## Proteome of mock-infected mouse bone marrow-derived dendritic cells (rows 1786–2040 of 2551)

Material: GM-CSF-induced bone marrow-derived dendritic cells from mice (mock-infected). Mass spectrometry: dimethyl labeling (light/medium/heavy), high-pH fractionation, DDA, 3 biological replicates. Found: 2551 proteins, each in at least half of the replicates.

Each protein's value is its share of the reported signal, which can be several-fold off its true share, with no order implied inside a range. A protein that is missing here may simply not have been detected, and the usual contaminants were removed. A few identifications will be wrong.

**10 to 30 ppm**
ATP-binding cassette sub-family F member 1 (Abcf1); Putative protein-lysine deacylase ABHD14B (Abhd14b); Arf-GAP with coiled-coil, ANK repeat and PH domain-containing protein 2 (Acap2); Acyl-CoA-binding domain-containing protein 5 (Acbd5); Apoptotic chromatin condensation inducer in the nucleus (Acin1); Peroxisomal acyl-coenzyme A oxidase 1 (Acox1); Beta-centractin (Actr1b); Adenosine kinase (Adk); ADP-ribosylhydrolase ARH3 (Adprs); Protein argonaute-2 (Ago2); Activator of 90 kDa heat shock protein ATPase homolog 1 (Ahsa1).
Adenylate kinase 4, mitochondrial (Ak4); Alpha-1,3/1,6-mannosyltransferase ALG2 (Alg2); Serine/threonine-protein phosphatase 6 regulatory ankyrin repeat subunit B (Ankrd44); AP-1 complex subunit sigma-1A (Ap1s1); Apolipoprotein B receptor (Apobr); Arf-GAP with Rho-GAP domain, ANK repeat and PH domain-containing protein 1 (Arap1); Arginase-2, mitochondrial (Arg2); E3 ubiquitin-protein ligase ARIH1 (Arih1); Small ribosomal subunit protein mS38 (Aurkaip1); Tyrosine-protein kinase receptor UFO (Axl); BRISC and BRCA1-A complex member 1 (Babam1).
Pre-mRNA-splicing factor SPF27 (Bcas2); Biogenesis of lysosome-related organelles complex 1 subunit 1 (Bloc1s1); BolA-like protein 2 (Bola2); Bromodomain-containing protein 4 (Brd4); Basigin (Bsg); Tyrosine-protein kinase BTK (Btk); Chromobox protein homolog 1 (Cbx1); Cell cycle and apoptosis regulator protein 2 (Ccar2); Vacuolar fusion protein CCZ1 homolog (Ccz1); CD48 antigen (Cd48); Charged multivesicular body protein 5 (Chmp5).
CDGSH iron-sulfur domain-containing protein 1 (Cisd1); H(+)/Cl(-) exchange transporter 5 (Clcn5); 2',3'-cyclic-nucleotide 3'-phosphodiesterase (Cnp); Conserved oligomeric Golgi complex subunit 2 (Cog2); COP9 signalosome complex subunit 2 (Cops2); Cytochrome c oxidase subunit 7C, mitochondrial (Cox7c); Carboxypeptidase Q (Cpq); Cleavage and polyadenylation specificity factor subunit 6 (Cpsf6); Casein kinase II subunit alpha (Csnk2a1); Catenin alpha-1 (Ctnna1); DAZ-associated protein 1 (Dazap1).
m7GpppX diphosphatase (Dcps); ATP-dependent RNA helicase DDX19A (Ddx19a); Density-regulated protein (Denr); D-glutamate cyclase, mitochondrial (Dglucy); Delta(24)-sterol reductase (Dhcr24); Diablo IAP-binding mitochondrial protein (Diablo); DnaJ homolog subfamily B member 12 (Dnajb12); DNA (cytosine-5)-methyltransferase 3A (Dnmt3a); Dipeptidyl peptidase 9 (Dpp9); Developmentally-regulated GTP-binding protein 2 (Drg2); E3 ubiquitin-protein ligase DTX3L (Dtx3l).
3-beta-hydroxysteroid-Delta(8),Delta(7)-isomerase (Ebp); Endoplasmic reticulum membrane protein complex subunit 7 (Emc7); Endonuclease G, mitochondrial (Endog); Endoplasmic reticulum lectin 1 (Erlec1); ERO1-like protein beta (Ero1b); RNA-binding protein EWS (Ewsr1); FAS-associated factor 2 (Faf2); NADPH:adrenodoxin oxidoreductase, mitochondrial (Fdxr); Peptidyl-prolyl cis-trans isomerase FKBP4 (Fkbp4); Far upstream element-binding protein 1 (Fubp1); Plasma alpha-L-fucosidase (Fuca2).
UDP-glucose 4-epimerase (Gale); Glutamine amidotransferase-like class 1 domain-containing protein 1 (Gatd1); Glutaryl-CoA dehydrogenase, mitochondrial (Gcdh); Glutamate--cysteine ligase regulatory subunit (Gclm); GDP-L-fucose synthase (Gfus); ADP-ribosylation factor-binding protein GGA1 (Gga1); Growth hormone-inducible transmembrane protein (Ghitm); ARF GTPase-activating protein GIT2 (Git2/Git1); Lactoylglutathione lyase (Glo1); GDP-mannose 4,6 dehydratase (Gmds); Guanine nucleotide-binding protein G(I)/G(S)/G(O) subunit gamma-5 (Gng5).
Golgin subfamily A member 3 (Golga3); Golgi SNAP receptor complex member 1 (Gosr1); Glycerol-3-phosphate dehydrogenase 1-like protein (Gpd1l); COP9 signalosome complex subunit 1 (Gps1); Glycogen [starch] synthase, muscle (Gys1); H-2 class II histocompatibility antigen, E-S beta chain (H2-Eb1); Hydroxyacylglutathione hydrolase, mitochondrial (Hagh); Host cell factor 1 (Hcfc1); Protein Hook homolog 3 (Hook3); 3-keto-steroid reductase/17-beta-hydroxysteroid dehydrogenase 7 (Hsd17b7); (3R)-3-hydroxyacyl-CoA dehydrogenase (Hsd17b8).
Hydroxysteroid dehydrogenase-like protein 2 (Hsdl2); Interferon-induced protein with tetratricopeptide repeats 3 (Ifit3); Interleukin enhancer-binding factor 2 (Ilf2); Iron-sulfur cluster assembly enzyme ISCU (Iscu); Katanin p60 ATPase-containing subunit A-like 2 (Katnal2/Afg2a); Kinesin-like protein KIF3A (Kif3a); Ragulator complex protein LAMTOR3 (Lamtor3); La-related protein 1 (Larp1); La-related protein 4B (Larp4b); U6 snRNA-associated Sm-like protein LSm3 (Lsm3); U6 snRNA-associated Sm-like protein LSm6 (Lsm6).
Dual specificity mitogen-activated protein kinase kinase 3 (Map2k3); MAP7 domain-containing protein 1 (Map7d1); MAP kinase-activated protein kinase 2 (Mapkapk2); Methylcrotonoyl-CoA carboxylase subunit alpha, mitochondrial (Mccc1); DNA replication licensing factor MCM2 (Mcm2); Methionine aminopeptidase 1 (Metap1); Lysosomal dipeptide transporter MFSD1 (Mfsd1); Alpha-1,6-mannosyl-glycoprotein 2-beta-N-acetylglucosaminyltransferase (Mgat2); Melanoma inhibitory activity protein 2 (Mia2); Protein MIX23 (Mix23); Large ribosomal subunit protein uL13m (Mrpl13).
Large ribosomal subunit protein uL2m (Mrpl2); Large ribosomal subunit protein bL27m (Mrpl27); Large ribosomal subunit protein uL3m (Mrpl3); Large ribosomal subunit protein mL62 (Mrpl58); Small ribosomal subunit protein uS15m (Mrps15); Small ribosomal subunit protein mS22 (Mrps22); Small ribosomal subunit protein mS27 (Mrps27); Small ribosomal subunit protein bS1m (Mrps28); Exosome RNA helicase MTR4 (Mtrex); Diphosphomevalonate decarboxylase (Mvd); Unconventional myosin-IXb (Myo9b).
Gamma-soluble NSF attachment protein (Napg); NAD(P)H-hydrate epimerase (Naxe); Serine/threonine-protein kinase Nek9 (Nek9); Nipped-B-like protein (Nipbl); Deaminated glutathione amidase (Nit1); Ribosyldihydronicotinamide dehydrogenase [quinone] (Nqo2); Nuclear pore complex protein Nup160 (Nup160); Nuclear pore complex protein Nup214 (Nup214); Nuclear pore glycoprotein p62 (Nup62); 2'-5'-oligoadenylate synthase 3 (Oas3); Oxysterol-binding protein-related protein 11 (Osbpl11).
P2X purinoceptor 7 (P2rx7); Protein mono-ADP-ribosyltransferase PARP14 (Parp14); Protein mono-ADP-ribosyltransferase PARP9 (Parp9); Gamma-parvin (Parvg); Protein PBDC1 (Pbdc1); 28 kDa heat- and acid-stable phosphoprotein (Pdap1); [Pyruvate dehydrogenase (acetyl-transferring)] kinase isozyme 3, mitochondrial (Pdk3); Pyridoxal-dependent decarboxylase domain-containing protein 1 (Pdxdc1); Peroxisomal membrane protein PEX14 (Pex14); Prefoldin subunit 1 (Pfdn1); Prefoldin subunit 6 (Pfdn6).
GPI-anchor transamidase (Pigk); GPI-anchor transamidase component PIGT (Pigt); Phosphatidylinositol 5-phosphate 4-kinase type-2 gamma (Pip4k2c); 1-phosphatidylinositol 4,5-bisphosphate phosphodiesterase beta-2 (Plcb2); Plexin domain-containing protein 2 (Plxdc2); Protein phosphatase 1 regulatory subunit 7 (Ppp1r7); Serine/threonine-protein phosphatase 2A 56 kDa regulatory subunit gamma isoform (Ppp2r5c); Serine/threonine-protein phosphatase 4 regulatory subunit 3A (Ppp4r3a); Serine/threonine-protein phosphatase 5 (Ppp5c); 5'-AMP-activated protein kinase catalytic subunit alpha-1 (Prkaa1); Serine/threonine-protein kinase PRP4 homolog (Prp4k).
Peroxiredoxin-like 2A (Prxl2a); Phosphoserine aminotransferase (Psat1); 26S proteasome non-ATPase regulatory subunit 4 (Psmd4); Paraspeckle component 1 (Pspc1); Prostaglandin E synthase 2 (Ptges2); Tyrosine-protein phosphatase non-receptor type 7 (Ptpn7); Pituitary tumor-transforming gene 1 protein-interacting protein (Pttg1ip); Poly(U)-binding-splicing factor PUF60 (Puf60); Ras-related protein Rab-12 (Rab12); Rab5 GDP/GTP exchange factor (Rabgef1); Double-strand-break repair protein rad21 homolog (Rad21).
Ras association domain-containing protein 4 (Rassf4); Reticulocalbin-2 (Rcn2); Retinol dehydrogenase 13 (Rdh13); Transcription factor p65 (Rela); Ribonuclease T2-B (Rnaset2b/Rnaset2a); Ribulose-phosphate 3-epimerase (Rpe); Ras-related GTP-binding protein C (Rragc/Rragd); Protein S100-A1 (S100a1); SAP domain-containing ribonucleoprotein (Sarnp); Sec1 family domain-containing protein 1 (Scfd1); O-phosphoseryl-tRNA(Sec) selenium transferase (Sepsecs).
SH3 domain-binding protein 1 (Sh3bp1); Sialate O-acetylesterase (Siae); NAD-dependent protein deacetylase sirtuin-2 (Sirt2); Src kinase-associated phosphoprotein 2 (Skap2); Superkiller complex protein 8 (Skic8); Solute carrier family 15 member 3 (Slc15a3); Monocarboxylate transporter 4 (Slc16a3); Sodium- and chloride-dependent taurine transporter (Slc6a6); Cationic amino acid transporter 2 (Slc7a2); Solute carrier organic anion transporter family member 4A1 (Slco4a1); SWI/SNF-related matrix-associated actin-dependent regulator of chromatin subfamily E member 1 (Smarce1).
Sphingomyelin phosphodiesterase 2 (Smpd2); Synaptosomal-associated protein 29 (Snap29); Sorting nexin-27 (Snx27); Sorting nexin-7 (Snx7); Sequestosome-1 (Sqstm1); Signal transducing adapter molecule 2 (Stam2); Signal transducer and activator of transcription 3 (Stat3); Signal transducer and activator of transcription 5A (Stat5a/Stat5b); Striatin (Strn); Inactive C-alpha-formylglycine-generating enzyme 2 (Sumf2); Transcription elongation factor SPT5 (Supt5h).
TBC1 domain family member 2A (Tbc1d2); Nucleolysin TIAR (Tial1/Tia1); Transmembrane and coiled-coil domains protein 1 (Tmcc1); Transmembrane protein 160 (Tmem160); Elongation factor Ts, mitochondrial (Tsfm); Thioredoxin reductase 2, mitochondrial (Txnrd2); Ubiquitin recognition factor in ER-associated degradation protein 1 (Ufd1); Ufm1-specific protease 2 (Ufsp2); UDP-glucose 6-dehydrogenase (Ugdh); Cytochrome b-c1 complex subunit 9 (Uqcr10); Ubiquitin carboxyl-terminal hydrolase 4 (Usp4).
Vacuolar protein sorting-associated protein 11 homolog (Vps11); Vacuolar protein sorting-associated protein 26C (Vps26c); VPS35 endosomal protein-sorting factor-like (Vps35l); Vacuolar protein sorting-associated protein 45 (Vps45); Vesicle transport through interaction with t-SNAREs homolog 1B (Vti1b); Actin nucleation-promoting factor WAS (Was); Xanthine dehydrogenase/oxidase (Xdh); Synaptobrevin homolog YKT6 (Ykt6); ATP-dependent zinc metalloprotease YME1L1 (Yme1l1); Zinc finger protein ZPR1 (Zpr1).

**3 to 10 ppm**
Proteasomal ubiquitin receptor ADRM1 (Adrm1); A-kinase anchor protein 8 (Akap8); Cell division cycle and apoptosis regulator protein 1 (Ccar1); Centrosomal protein of 162 kDa (Cep162); Casein kinase II subunit alpha' (Csnk2a2); ER membrane protein complex subunit 4 (Emc4); Ribosome-releasing factor 2, mitochondrial (Gfm2); Glutamine--fructose-6-phosphate aminotransferase [isomerizing] 1 (Gfpt1); Glucose-induced degradation protein 8 homolog (Gid8); Glutathione S-transferase Mu 2 (Gstm2); Inosine triphosphate pyrophosphatase (Itpa); Kinesin-like protein KIF3B (Kif3b); Mitochondrial pyruvate carrier 2 (Mpc2); Bifunctional methylenetetrahydrofolate dehydrogenase/cyclohydrolase, mitochondrial (Mthfd2); NADH-ubiquinone oxidoreductase chain 5 (Mtnd5); MYG1 exonuclease (Myg1); NADH dehydrogenase [ubiquinone] 1 beta subcomplex subunit 7 (Ndufb7); Probable aminopeptidase NPEPL1 (Npepl1); Nardilysin (Nrdc).
UDP-N-acetylglucosamine--peptide N-acetylglucosaminyltransferase 110 kDa subunit (Ogt); Oxysterol-binding protein 1 (Osbp); 3-oxoacyl-[acyl-carrier-protein] synthase, mitochondrial (Oxsm); Peptidyl-prolyl cis-trans isomerase NIMA-interacting 1 (Pin1); Serine/threonine-protein kinase N1 (Pkn1); Phosphoribosyl pyrophosphate synthase-associated protein 1 (Prpsap1); Proline-serine-threonine phosphatase-interacting protein 1 (Pstpip1); Myotubularin-related protein 5 (Sbf1); Protein SEC13 homolog (Sec13); SID1 transmembrane family member 2 (Sidt2); Syntaxin-6 (Stx6); Tubulin-specific chaperone D (Tbcd); Three-prime repair exonuclease 1 (Trex1); E3 UFM1-protein ligase 1 (Ufl1); Ubiquitin carboxyl-terminal hydrolase 7 (Usp7); Vacuolar protein sorting-associated protein 33A (Vps33a); WASH complex subunit 2 (Washc2).